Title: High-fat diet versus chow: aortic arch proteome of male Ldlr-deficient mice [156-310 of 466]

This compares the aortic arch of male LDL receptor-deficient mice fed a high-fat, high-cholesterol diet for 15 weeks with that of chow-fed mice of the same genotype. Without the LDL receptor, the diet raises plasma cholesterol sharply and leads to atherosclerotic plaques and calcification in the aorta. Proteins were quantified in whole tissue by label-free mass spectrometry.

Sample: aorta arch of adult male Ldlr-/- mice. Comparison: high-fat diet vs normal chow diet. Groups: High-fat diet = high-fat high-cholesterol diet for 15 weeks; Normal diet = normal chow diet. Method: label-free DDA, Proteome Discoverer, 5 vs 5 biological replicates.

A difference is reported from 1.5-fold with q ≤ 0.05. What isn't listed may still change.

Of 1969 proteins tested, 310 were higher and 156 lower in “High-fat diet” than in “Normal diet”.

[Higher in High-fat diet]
Inter-alpha-trypsin inhibitor heavy chain H1 (Itih1): 3.4x; C4b-binding protein (C4bpa): 3.4x; Myosin-9 (Myh9): 3.3x; Tubulin beta-3 chain (Tubb3): 3.3x; Putative lipid scramblase CLPTM1 (Clptm1): 3.3x; Complement factor H (Cfh): 3.3x; Coiled-coil domain-containing protein 80 (Ccdc80): 3.2x; Unconventional myosin-Ie (Myo1e): 3.2x; C-reactive protein (Crp): 3.2x; Beta-hexosaminidase subunit beta (Hexb): 3.2x; V-type proton ATPase subunit H (Atp6v1h): 3.2x; Guanine deaminase (Gda): 3.1x; Vesicle-associated membrane protein, associated protein B and C (Vapb): 3.1x; Mammalian ependymin-related protein 1 (Epdr1): 3.1x; Tenascin (Tnc): 3.1x; Immunoglobulin heavy variable 6-3 (Ighv6-3): 3x; Transferrin receptor protein 1 (Tfrc): 2.9x; Glycosyl-phosphatidylinositol-specific phospholipase D (Gpld1): 2.9x; Carboxypeptidase (Ctsa): 2.9x; Ras-related protein Rab-8B (Rab8b): 2.9x; C3/C5 convertase (Gm20547): 2.8x; Fibulin-1 (Fbln1): 2.8x; Immunoglobulin heavy variable 1-81 (Ighv1-81): 2.8x; C-type lectin domain family 11 member A (Clec11a): 2.7x; Tumor protein D52 (Tpd52): 2.7x; Mannan-binding lectin serine protease 2 (Masp2): 2.7x; Argininosuccinate synthase (Ass1): 2.6x; Polypyrimidine tract-binding protein 1 (Ptbp1): 2.6x; AP-1 complex subunit mu-1 (Ap1m1): 2.6x; Thioredoxin domain-containing protein 17 (Txndc17): 2.6x.
V-type proton ATPase subunit d 1 (Atp6v0d1): 2.6x; Rho GDP-dissociation inhibitor 2 (Arhgdib): 2.5x; Retinoid-inducible serine carboxypeptidase (Scpep1): 2.5x; Myristoylated alanine-rich C-kinase substrate (Marcks): 2.5x; Inter-alpha-trypsin inhibitor heavy chain H3 (Itih3): 2.5x; Acid ceramidase (Asah1): 2.4x; Large ribosomal subunit protein uL22 (Rpl17): 2.4x; Complement C5 (C5): 2.4x; N(4)-(beta-N-acetylglucosaminyl)-L-asparaginase (Aga): 2.4x; Intercellular adhesion molecule 1 (Icam1): 2.4x; Pigment epithelium-derived factor (Serpinf1): 2.4x; Fibulin-2 (Fbln2): 2.4x; Inter alpha-trypsin inhibitor, heavy chain 4 (Itih4): 2.4x; Immunoglobulin heavy constant mu (Ighm): 2.4x; Histone H1.1 (H1-1): 2.4x; Synaptic vesicle membrane protein VAT-1 homolog (Vat1): 2.3x; Small ribosomal subunit protein uS19 (Rps15): 2.3x; Pro-cathepsin H (Ctsh): 2.3x; Capping protein (Actin filament), gelsolin-like (Capg): 2.3x; Collagen alpha-1(XIV) chain (Col14a1): 2.3x; V-type proton ATPase subunit C 1 (Atp6v1c1): 2.3x; H-2 class I histocompatibility antigen, D-K alpha chain (H2-D1): 2.3x; Scavenger receptor class A member 3 (Scara3): 2.3x; Inter-alpha-trypsin inhibitor heavy chain H2 (Itih2): 2.3x; Guanine nucleotide-binding protein G(i) subunit alpha-3 (Gnai3): 2.3x; Superkiller complex protein 8 (Skic8): 2.3x; Thyroid hormone receptor interactor 11 (Trip11): 2.3x; Ragulator complex protein LAMTOR1 (Lamtor1): 2.3x; V-type proton ATPase subunit B, brain isoform (Atp6v1b2): 2.2x; CYFIP-related Rac1 interactor B (Cyrib): 2.2x.
Tropomyosin alpha-4 chain (Tpm4): 2.2x; Immunoglobulin heavy constant alpha (Igha): 2.2x; Complement C3 (C3): 2.2x; Histidine-rich glycoprotein (Hrg): 2.2x; Apolipoprotein C-I (Apoc1): 2.2x; Signal recognition particle subunit SRP68 (Srp68): 2.2x; Large ribosomal subunit protein uL24 (Rpl26): 2.2x; Eukaryotic translation initiation factor 3 subunit J-B (Eif3j2): 2.2x; Heme-binding protein 1 (Hebp1): 2.1x; Cytosolic non-specific dipeptidase (Cndp2): 2.1x; Immunoglobulin kappa variable 6-13 (Igkv6-13): 2.1x; Apolipoprotein A-IV (Apoa4): 2.1x; Complement factor I (Cfi): 2.1x; Mannose-binding protein C (Mbl2): 2.1x; Golgi integral membrane protein 4 (Golim4): 2.1x; Lysosome-associated membrane glycoprotein 1 (Lamp1): 2.1x; Hemopexin (Hpx): 2.1x; SH3 domain-binding glutamic acid-rich-like protein 3 (Sh3bgrl3): 2.1x.

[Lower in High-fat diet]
Cysteine and glycine-rich protein 1 (Csrp1): 1.8x; Methylmalonyl-CoA epimerase, mitochondrial (Mcee): 1.8x; Inositol polyphosphate-5-phosphatase A (Inpp5a): 1.8x; Filamin, alpha (Flna): 1.8x; Ras-related protein R-Ras (Rras): 1.8x; Myosin light chain kinase, smooth muscle (Mylk): 1.7x; Amine oxidase [copper-containing] 3 (Aoc3): 1.7x; Tropomyosin alpha-1 chain (Tpm1): 1.7x; Tight junction protein ZO-2 (Tjp2): 1.7x; LIM domain-binding protein 3 (Ldb3): 1.7x.
Sorbin and SH3 domain-containing protein 1 (Sorbs1): 1.7x; KN motif and ankyrin repeat domain-containing protein 4 (Kank4): 1.7x; Phosphatidylinositol-3,4-bisphosphate 4-phosphatase (Inpp4a): 1.7x; Lipoma-preferred partner homolog (Lpp): 1.7x; Tubulin polymerization-promoting protein family member 3 (Tppp3): 1.7x; Peripherin (Prph): 1.7x; von Willebrand factor A domain-containing protein 1 (Vwa1): 1.7x; KN motif and ankyrin repeat domain-containing protein 2 (Kank2): 1.7x; Laminin subunit alpha-4 (Lama4): 1.7x; Transforming growth factor beta-1-induced transcript 1 protein (Tgfb1i1): 1.7x.
MICOS complex subunit Mic25 (Chchd6): 1.7x; Alpha-synuclein (Snca): 1.7x; LIM and cysteine-rich domains protein 1 (Lmcd1): 1.7x; Latent-transforming growth factor beta-binding protein 4 (Ltbp4): 1.7x; CapZ-interacting protein (Rcsd1): 1.7x; Lysyl oxidase homolog (Loxl1): 1.7x; ATP-dependent 6-phosphofructokinase, muscle type (Pfkm): 1.7x; Methylmalonyl-CoA mutase, mitochondrial (Mmut): 1.7x; Caveolae-associated protein 2 (Cavin2): 1.7x; Bleomycin hydrolase (Blmh): 1.7x.
Gamma-sarcoglycan (Sgcg): 1.7x; EH domain-containing protein 2 (Ehd2): 1.7x; Tensin-1 (Tns1): 1.7x; Apoptosis regulator BAX (Bax): 1.7x; Beta-sarcoglycan (Sgcb): 1.6x; Nestin (Nes): 1.6x; Sarcolemmal membrane-associated protein (Slmap): 1.6x; Desmin (Des): 1.6x; RNA-binding protein with multiple splicing (Rbpms): 1.6x; Dystrophin (Dmd): 1.6x.
Endonuclease domain-containing 1 protein (Endod1): 1.6x; Dipeptidase 1 (Dpep1): 1.6x; Protein NDRG2 (Ndrg2): 1.6x; Sorbin and SH3 domain-containing protein 2 (Sorbs2): 1.6x; 3'(2'),5'-bisphosphate nucleotidase 1 (Bpnt1): 1.6x; Ras-related protein Rab-3A (Rab3a): 1.6x; Transgelin (Tagln): 1.6x; Filamin-C (Flnc): 1.6x; Epsilon-sarcoglycan (Sgce): 1.6x; Caveolae-associated protein 3 (Cavin3): 1.6x.
Cdc42 effector protein 4 (Cdc42ep4): 1.6x; Calponin-2 (Cnn2): 1.6x; Vasodilator-stimulated phosphoprotein (Vasp): 1.6x; Mitochondrial peptide methionine sulfoxide reductase (Msra): 1.6x; Serine/threonine-protein phosphatase PP1-beta catalytic subunit (Ppp1cb): 1.6x; S-adenosylhomocysteine hydrolase-like protein 1 (Ahcyl1): 1.6x; PDZ and LIM domain protein 7 (Pdlim7): 1.6x; Filamin-binding LIM protein 1 (Fblim1): 1.6x; Histone H1.0 (H1-0): 1.6x; Guanine nucleotide-binding protein G(i) subunit alpha-1 (Gnai1): 1.6x.
Leiomodin-1 (Lmod1): 1.6x; Basal cell adhesion molecule (Bcam): 1.6x; Protein kinase C and casein kinase substrate in neurons protein 2 (Pacsin2): 1.6x; Uncharacterized protein C1orf198 homolog (Q8C3W1): 1.6x; Ras-related protein R-Ras2 (Rras2): 1.6x; Carbonyl reductase [NADPH] 2 (Cbr2): 1.6x; Tubulin beta-4A chain (Tubb4a): 1.6x; Dystroglycan 1 (Dag1): 1.6x; LEM domain-containing protein 2 (Lemd2): 1.6x; Huntingtin-interacting protein 1 (Hip1): 1.5x.
Glycogen phosphorylase, brain form (Pygb): 1.5x; Platelet endothelial cell adhesion molecule (Pecam1): 1.5x; Vesicle-associated membrane protein 3 (Vamp3): 1.5x; Collagen alpha-2(VI) chain (Col6a2): 1.5x; Vinculin (Vcl): 1.5x; Supervillin (Svil): 1.5x; Ras suppressor protein 1 (Rsu1): 1.5x.